## Elongation factor Ts, mitochondrial (tsf1), Schizosaccharomyces pombe [Q9HGL5]

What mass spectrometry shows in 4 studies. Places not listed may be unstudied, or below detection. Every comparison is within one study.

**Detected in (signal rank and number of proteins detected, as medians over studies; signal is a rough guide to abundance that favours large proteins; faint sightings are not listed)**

- cultured cells	#1600 of 2400 (3 studies, 1500 to 2200)

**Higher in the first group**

- phosphate-free medium for 8 h vs before starvation — Schizosaccharomyces pombe whole-cell lysates — 1.5×
- phosphate-free medium for 12 h vs before starvation — Schizosaccharomyces pombe whole-cell lysates — 1.5×
- phosphate-free medium for 24 h vs before starvation — Schizosaccharomyces pombe whole-cell lysates — 1.7×